== Lgi1 Leucine-rich glioma-inactivated protein 1, Rattus norvegicus ==

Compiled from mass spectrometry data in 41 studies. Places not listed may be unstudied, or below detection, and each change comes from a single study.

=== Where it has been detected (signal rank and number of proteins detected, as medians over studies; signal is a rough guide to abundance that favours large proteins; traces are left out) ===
* lateral septum | no. 350 of 3800 (1 study)
* cerebellum molecular layer | no. 420 of 5100 (1 study)
* medial prefrontal cortex | no. 400 of 4500 (1 study)
* nucleus accumbens | no. 480 of 5900 (2 studies, 390 to 570)
* hippocampus | no. 500 of 4200 (10 studies, middle half 460 to 650)
* neocortex | no. 450 of 3300 (1 study)
* medial amygdala | no. 580 of 4500 (1 study)
* cerebellar white matter | no. 810 of 4900 (1 study)
* visual cortex | no. 510 of 1900 (1 study)
* frontal cortex | no. 910 of 5800 (2 studies, 470 to 1300)
* brain | no. 700 of 3200 (9 studies, middle half 630 to 840)
* neurointermediate lobe of pituitary | no. 1100 of 7400 (2 studies, 930 to 1300)
* cerebral cortex | no. 850 of 3900 (1 study)
* spinal cord | no. 1600 of 5500 (4 studies, 750 to 3100)
* spinal dorsal horn | no. 900 of 1700 (1 study)
* trigeminal ganglion | no. 2400 of 4800 (1 study)
* cortical neurons | no. 2900 of 4700 (1 study)

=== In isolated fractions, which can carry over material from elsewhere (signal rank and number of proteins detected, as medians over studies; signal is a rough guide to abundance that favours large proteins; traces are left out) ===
* frontal cortex, synaptosomes | no. 260 of 6700 (1 study)
* hippocampus, synaptosomes | no. 260 of 2100 (1 study)
* prefrontal cortex, synaptosomes | no. 270 of 1800 (1 study)
* striatum, membranes | no. 330 of 2400 (1 study)
* hippocampus, synaptoneurosomes | no. 770 of 3800 (1 study)

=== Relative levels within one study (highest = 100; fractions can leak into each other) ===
* brain 100

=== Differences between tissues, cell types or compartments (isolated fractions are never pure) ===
* synaptic vesicle fraction vs synaptosome fraction [Rattus norvegicus brain]: 2× lower (n=3)
* brain vs liver [Rattus norvegicus]: quantified only in brain (n=3)
* liver vs brain [Rattus norvegicus]: quantified only in brain (n=8, technical repeats)